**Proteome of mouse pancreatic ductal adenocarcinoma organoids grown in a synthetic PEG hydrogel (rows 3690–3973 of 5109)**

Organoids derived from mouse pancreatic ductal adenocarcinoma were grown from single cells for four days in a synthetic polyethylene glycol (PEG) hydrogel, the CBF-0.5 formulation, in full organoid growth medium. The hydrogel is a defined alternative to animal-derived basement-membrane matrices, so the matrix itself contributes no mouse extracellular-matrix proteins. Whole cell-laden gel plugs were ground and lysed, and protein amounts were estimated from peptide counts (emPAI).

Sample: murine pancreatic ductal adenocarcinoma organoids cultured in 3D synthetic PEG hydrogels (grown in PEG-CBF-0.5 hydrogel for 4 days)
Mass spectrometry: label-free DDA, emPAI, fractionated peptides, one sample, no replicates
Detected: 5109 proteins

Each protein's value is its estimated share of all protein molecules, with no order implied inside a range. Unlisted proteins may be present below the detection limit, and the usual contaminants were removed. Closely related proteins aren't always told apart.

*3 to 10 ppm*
ATP-binding cassette sub-family B member 10, mitochondrial (Abcb10)
Multidrug resistance-associated protein 1 (Abcc1)
Acyl-coenzyme A amino acid N-acyltransferase 1 (Acnat1)
2-aminoethanethiol dioxygenase (Ado)
Mitochondrial inner membrane m-AAA protease component AFG3L1 (Afg3l1)
Arf-GAP with GTPase, ANK repeat and PH domain-containing protein 3 (Agap3)
Anaphase-promoting complex subunit 1 (Anapc1)
Anaphase-promoting complex subunit 5 (Anapc5)
Ankyrin repeat domain-containing protein 10 (Ankrd10)
MICOS complex subunit Mic26 (Apoo)
Cotranscriptional regulator ARB2A (Arb2a)
Brefeldin A-inhibited guanine nucleotide-exchange protein 2 (Arfgef2)
ADP-ribosylation factor-related protein 1 (Arfrp1)
Rho guanine nucleotide exchange factor 18 (Arhgef18)
Rho guanine nucleotide exchange factor 5 (Arhgef5)
Rho guanine nucleotide exchange factor 7 (Arhgef7)
Activating signal cointegrator 1 complex subunit 3 (Ascc3)
ATP synthase mitochondrial F1 complex assembly factor 1 (Atpaf1)
Methylglutaconyl-CoA hydratase, mitochondrial (Auh)
Late secretory pathway protein AVL9 homolog (Avl9)
Beta-1,4-galactosyltransferase 1 (B4galt1)
Beta-1,4-glucuronyltransferase 1 (B4gat1)
B-cell lymphoma/leukemia 10 (Bcl10)
Beclin-1 (Becn1)
UPF0696 protein C11orf68 homolog (Bles03)
Biogenesis of lysosome-related organelles complex 1 subunit 3 (Bloc1s3)
Biogenesis of lysosome-related organelles complex 1 subunit 4 (Bloc1s4)
Bromodomain-containing protein 7 (Brd7)
BRO1 domain-containing protein BROX (Brox)
CDK2-associated and cullin domain-containing protein 1 (Cacul1)
Calcium-binding and coiled-coil domain-containing protein 1 (Calcoco1)
E3 ubiquitin-protein ligase CBL (Cbl)
Coiled-coil domain-containing protein 9 (Ccdc9)
Hsp90 co-chaperone Cdc37-like 1 (Cdc37l1)
Cell division cycle-associated 7-like protein (Cdca7l)
Cell adhesion molecule CEACAM1 (Ceacam1)
Centromere protein Q (Cenpq)
Choline/ethanolaminephosphotransferase 1 (Cept1)
Chromosome alignment-maintaining phosphoprotein 1 (Champ1)
Chromodomain-helicase-DNA-binding protein 1-like (Chd1l)
Cold-inducible RNA-binding protein (Cirbp)
CCR4-NOT transcription complex subunit 10 (Cnot10)
COMM domain-containing protein 4 (Commd4)
NADPH-dependent 3-demethoxyubiquinone 3-hydroxylase, mitochondrial (Coq7)
CTP synthase 2 (Ctps2)
RNA polymerase-associated protein CTR9 homolog (Ctr9)
CWF19-like protein 1 (Cwf19l1)
CXXC-type zinc finger protein 1 (Cxxc1)
Cytohesin-2 (Cyth2)
Disheveled-associated activator of morphogenesis 1 (Daam1)
Disabled homolog 2-interacting protein (Dab2ip)
DAZ-associated protein 1 (Dazap1)
DDB1- and CUL4-associated factor 11 (Dcaf11)
DDB1- and CUL4-associated factor 13 (Dcaf13)
ATP-dependent RNA helicase DDX50 (Ddx50)
DENN domain-containing protein 2D (Dennd2d)
DENN domain-containing protein 4C (Dennd4c)
Deoxyhypusine synthase (Dhps)
ATP-dependent RNA helicase DHX30 (Dhx30)
Protein diaphanous homolog 3 (Diaph3)
DnaJ homolog subfamily C member 1 (Dnajc1)
DnaJ homolog subfamily C member 24 (Dnajc24)
Protein DPCD (Dpcd)
Diphthine--ammonia ligase (Dph6)
Dual specificity tyrosine-phosphorylation-regulated kinase 1A (Dyrk1a)
Enoyl-CoA hydratase domain-containing protein 3, mitochondrial (Echdc3)
Enoyl-CoA delta isomerase 2 (Eci2)
Histone-lysine N-methyltransferase EHMT1 (Ehmt1)
Ectonucleotide pyrophosphatase/phosphodiesterase family member 5 (Enpp5)
Ephrin type-B receptor 4 (Ephb4)
Erbin (Erbin)
Endoplasmic reticulum lectin 1 (Erlec1)
Ethanolamine kinase 1 (Etnk1)
Protein FAM118B (Fam118b)
Protein FAM83D (Fam83d)
Fermitin family homolog 2 (Fermt2)
FHF complex subunit HOOK interacting protein 2A (Fhip2a)
Formin-like protein 2 (Fmnl2)
Frataxin, mitochondrial (Fxn)
UAP56-interacting factor (Fyttd1)
GA-binding protein subunit beta-1 (Gabpb1)
Glutamine amidotransferase-like class 1 domain-containing protein 1 (Gatd1)
Lysosomal acid glucosylceramidase (Gba1)
Gem-associated protein 8 (Gemin8)
Guided entry of tail-anchored proteins factor 1 (Get1)
ADP-ribosylation factor-binding protein GGA3 (Gga3)
Golgin subfamily A member 1 (Golga1)
Golgin subfamily A member 3 (Golga3)
Progranulin (Grn)
General transcription factor 3C polypeptide 2 (Gtf3c2)
Hydroxyacylglutathione hydrolase, mitochondrial (Hagh)
HAUS augmin-like complex subunit 8 (Haus8)
Polyamine deacetylase HDAC10 (Hdac10)
Protein deacetylase HDAC6 (Hdac6)
HEAT repeat-containing protein 5B (Heatr5b)
HEAT repeat-containing protein 6 (Heatr6)
Probable E3 ubiquitin-protein ligase HERC4 (Herc4)
Beta-hexosaminidase subunit beta (Hexb)
Hypoxia-inducible factor 1-alpha inhibitor (Hif1an)
Biotin--protein ligase (Hlcs)
Homer protein homolog 2 (Homer2)
Serine protease HTRA2, mitochondrial (Htra2)
IgE-binding protein (Iap)
Integrator complex subunit 13 (IntS13)
Importin-8 (Ipo8)
Interleukin-1 receptor-associated kinase 4 (Irak4)
E3 ubiquitin-protein ligase Itchy (Itch)
T-cell immunomodulatory protein (Itfg1)
Intersectin-1 (Itsn1)
Influenza virus NS1A-binding protein homolog (Ivns1abp)
Kinesin-like protein KIF15 (Kif15)
Glutathione S-transferase LANCL1 (Lancl1)
LEM domain-containing protein 2 (Lemd2)
Lipoyl synthase, mitochondrial (Lias)
LIM domain-containing protein 1 (Limd1)
LIM and senescent cell antigen-like-containing domain protein 1 (Lims1)
DISP complex protein LRCH3 (Lrch3)
Tyrosine-protein kinase Lyn (Lyn)
Mannosyl-oligosaccharide 1,2-alpha-mannosidase IB (Man1a2)
Ensconsin (Map7)
Mitogen-activated protein kinase 8 (Mapk8)
Methylcrotonoyl-CoA carboxylase subunit alpha, mitochondrial (Mccc1)
Methyl-CpG-binding protein 2 (Mecp2)
Mediator of RNA polymerase II transcription subunit 24 (Med24)
Mediator of RNA polymerase II transcription subunit 27 (Med27)
tRNA (guanine-N(7)-)-methyltransferase (Mettl1)
DNA mismatch repair protein Mlh1 (Mlh1)
Corrinoid adenosyltransferase MMAB (Mmab)
U3 small nucleolar ribonucleoprotein protein MPP10 (Mphosph10)
Large ribosomal subunit protein bL28m (Mrpl28)
Large ribosomal subunit protein mL48 (Mrpl48)
Small ribosomal subunit protein uS11m (Mrps11)
Microtubule cross-linking factor 1 (Mtcl1)
Mitochondrial ribosome-associated GTPase 1 (Mtg1)
Translation initiation factor IF-2, mitochondrial (Mtif2)
NADH-ubiquinone oxidoreductase chain 5 (Mtnd5)
Myeloid differentiation primary response protein MyD88 (Myd88)
N-alpha-acetyltransferase 40 (Naa40)
H/ACA ribonucleoprotein complex non-core subunit NAF1 (Naf1)
Negative elongation factor D (Nelfcd)
Nuclear envelope integral membrane protein 1 (Nemp1)
Nischarin (Nisch)
Nicotinamide/nicotinic acid mononucleotide adenylyltransferase 1 (Nmnat1)
Nitric oxide synthase-interacting protein (Nosip)
Glucocorticoid receptor (Nr3c1)
Nurim (Nrm)
Cytosolic Fe-S cluster assembly factor NUBP2 (Nubp2)
Peroxisomal coenzyme A diphosphatase NUDT7 (Nudt7)
Origin recognition complex subunit 5 (Orc5)
Protein OS-9 (Os9)
MLV-related proviral Env polyprotein (P10404)
Pantothenate kinase 3 (Pank3)
Poly(ADP-ribose) glycohydrolase (Parg)
Poly [ADP-ribose] polymerase 2 (Parp2)
Probable proline--tRNA ligase, mitochondrial (Pars2)
Protein PAT1 homolog 1 (Patl1)
Protein polybromo-1 (Pbrm1)
PDZ and LIM domain protein 2 (Pdlim2)
PRKCA-binding protein (Pick1)
GPI-anchor transamidase component PIGU (Pigu)
Phosphoinositide 3-kinase regulatory subunit 4 (Pik3r4)
Protein PIMREG (Pimreg)
Pleckstrin homology domain-containing family A member 6 (Plekha6)
Pleckstrin homology domain-containing family A member 7 (Plekha7)
Phospholipid phosphatase 2 (Plpp2)
Protein PML (Pml)
Patatin-like phospholipase domain-containing protein 2 (Pnpla2)
Pyridoxine-5'-phosphate oxidase (Pnpo)
DNA polymerase alpha catalytic subunit (Pola1)
Polymerase delta-interacting protein 2 (Poldip2)
DNA-directed RNA polymerase III subunit RPC3 (Polr3c)
Peptidyl-prolyl cis-trans isomerase-like 4 (Ppil4)
Protein phosphatase PTC7 homolog (Pptc7)
Lysosomal Pro-X carboxypeptidase (Prcp)
Pre-mRNA-splicing factor 18 (Prpf18)
Protein PRRC2B (Prrc2b)
Presenilin-1 (Psen1)
26S proteasome non-ATPase regulatory subunit 10 (Psmd10)
Proteasome inhibitor PI31 subunit (Psmf1)
Focal adhesion kinase 1 (Ptk2)
Inactive tyrosine-protein kinase 7 (Ptk7)
Tyrosine-protein phosphatase non-receptor type 21 (Ptpn21)
Receptor-type tyrosine-protein phosphatase kappa (Ptprk)
PX domain-containing protein kinase-like protein (Pxk)
Glycogen phosphorylase, liver form (Pygl)
UPF0711 protein C18orf21 homolog (Q5XFZ0)
Rab3 GTPase-activating protein catalytic subunit (Rab3gap1)
Rab3 GTPase-activating protein non-catalytic subunit (Rab3gap2)
Rab9 effector protein with kelch motifs (Rabepk)
Rab5 GDP/GTP exchange factor (Rabgef1)
DNA repair protein RAD51 homolog 1 (Rad51)
Receptor expression-enhancing protein 3 (Reep3)
Serine/threonine-protein kinase RIO1 (Riok1)
E3 ubiquitin-protein ligase RNF149 (Rnf149)
RING finger protein 214 (Rnf214)
RNA-binding protein Ro60 (RO60)
Ribosome production factor 1 (Rpf1)
Replication termination factor 2 (Rtf2)
Rhotekin (Rtkn)
RUN and FYVE domain-containing protein 1 (Rufy1)
Sterile alpha motif domain-containing protein 9-like (Samd9l)
Secernin-2 (Scrn2)
Protein transport protein Sec24A (Sec24a)
Protein adenylyltransferase SelO, mitochondrial (Selenoo)
Septin-10 (Septin10)
Nucleotide exchange factor SIL1 (Sil1)
Long-chain fatty acid transport protein 4 (Slc27a4)
Zinc transporter ZIP10 (Slc39a10)
Pre-mRNA-splicing factor SLU7 (Slu7)
Mothers against decapentaplegic homolog 3 (Smad3)
Structural maintenance of chromosomes protein 6 (Smc6)
Smoothelin (Smtn)
Snurportin-1 (Snupn)
Sorting nexin-18 (Snx18)
Sortilin (Sort1)
Protein sprouty homolog 2 (Spry2)
Protein SPT2 homolog (Spty2d1)
Serum response factor-binding protein 1 (Srfbp1)
STARD3 N-terminal-like protein (Stard3nl)
STEAP1 protein (Steap1)
Stromal interaction molecule 2 (Stim2)
Syntaxin-17 (Stx17)
ATP-dependent RNA helicase SUPV3L1, mitochondrial (Supv3l1)
Surfeit locus protein 1 (Surf1)
Supervillin (Svil)
Nesprin-2 (Syne2)
Synergin gamma (Synrg)
Phosphatidate cytidylyltransferase, mitochondrial (Tamm41)
Serine/threonine-protein kinase TAO1 (Taok1)
TBC1 domain family member 10A (Tbc1d10a)
TBC1 domain family member 5 (Tbc1d5)
Tubulin-specific chaperone E (Tbce)
Serine/threonine-protein kinase TBK1 (Tbk1)
Tyrosyl-DNA phosphodiesterase 1 (Tdp1)
Telomeric repeat-binding factor 2-interacting protein 1 (Terf2ip)
Trans-Golgi network integral membrane protein 1 (Tgoln1)
tRNA (32-2'-O)-methyltransferase regulator THADA (Thada)
THO complex subunit 2 (Thoc2)
THO complex subunit 5 homolog (Thoc5)
Fructose-2,6-bisphosphatase TIGAR (Tigar)
Mitochondrial import inner membrane translocase subunit Tim29 (Timm29)
Mechanosensitive cation channel TMEM63B (Tmem63b)
Transmembrane protein 65 (Tmem65)
Transmembrane protein 9B (Tmem9b)
TATA element modulatory factor (Tmf1)
Tumor necrosis factor receptor superfamily member 10B (Tnfrsf10b)
Tensin-3 (Tns3)
Tensin-4 (Tns4)
EKC/KEOPS complex subunit Tp53rkb (Tp53rkb)
Tubulin polymerization-promoting protein (Tppp)
E3 ubiquitin-protein ligase TRIM33 (Trim33)
E3 ubiquitin-protein ligase TRIM56 (Trim56)
Thyroid receptor-interacting protein 6 (Trip6)
tRNA (adenine(58)-N(1))-methyltransferase catalytic subunit TRMT61A (Trmt61a)
Transcription termination factor 2 (Ttf2)
Dual specificity protein kinase TTK (Ttk)
Tuftelin (Tuft1)
Speckle targeted PIP5K1A-regulated poly(A) polymerase (Tut1)
Terminal uridylyltransferase 7 (Tut7)
Uveal autoantigen with coiled-coil domains and ankyrin repeats (Uaca)
Ubiquitin-conjugating enzyme E2 Q1 (Ube2q1)
UbiA prenyltransferase domain-containing protein 1 (Ubiad1)
Ubiquitin-like protein 7 (Ubl7)
UBX domain-containing protein 4 (Ubxn4)
E3 UFM1-protein ligase 1 (Ufl1)
Nucleolar pre-ribosomal-associated protein 1 (Urb1)
Ubiquitin carboxyl-terminal hydrolase 46 (Usp46)
Valine--tRNA ligase, mitochondrial (Vars2)
Vacuolar protein sorting-associated protein 33A (Vps33a)
Vacuolar protein sorting-associated protein 33B (Vps33b)
Vacuolar protein sorting-associated protein 45 (Vps45)
WW domain-containing adapter protein with coiled-coil (Wac)
WASH complex subunit 1 (Washc1)
WASH complex subunit 2 (Washc2)
WASH complex subunit 5 (Washc5)
pre-mRNA 3' end processing protein WDR33 (Wdr33)
Protein wntless homolog (Wls)
5'-3' exoribonuclease 1 (Xrn1)
Splicing factor YJU2 (Yju2)
YTH domain-containing protein 1 (Ythdc1)
Zinc finger CCHC domain-containing protein 8 (Zcchc8)
mRNA decay activator protein ZFP36L2 (Zfp36l2)
Zinc finger protein 346 (Znf346)
Zinc finger protein 512 (Znf512)